Title: Dihydrolipoyllysine-residue succinyltransferase component of 2-oxoglutarate dehydrogenase complex (sucB) in Rhizobium favelukesii

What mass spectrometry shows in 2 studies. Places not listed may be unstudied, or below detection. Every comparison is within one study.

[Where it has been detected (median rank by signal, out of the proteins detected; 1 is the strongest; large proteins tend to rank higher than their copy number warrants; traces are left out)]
- cultured cells — #90 of 3300 (1 study)

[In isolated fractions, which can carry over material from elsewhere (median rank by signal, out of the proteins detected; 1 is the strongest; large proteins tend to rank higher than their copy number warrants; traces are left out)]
- cultured cells, membranes — #9 of 2800 (1 study)
- cultured cells, cytosol — #74 of 1800 (1 study)